Cdk2 Cyclin-dependent kinase 2, Drosophila melanogaster [P23573]

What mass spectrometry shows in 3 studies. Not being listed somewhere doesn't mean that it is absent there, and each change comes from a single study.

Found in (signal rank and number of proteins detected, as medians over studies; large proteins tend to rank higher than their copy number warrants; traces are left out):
preblastoderm embryo extract [rank 590 of 2500 (1 study)]
embryo [rank 800 of 1600 (1 study)]

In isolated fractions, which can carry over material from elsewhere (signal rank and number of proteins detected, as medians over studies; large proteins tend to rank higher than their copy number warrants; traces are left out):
embryo, nucleus [rank 840 of 3600 (1 study)]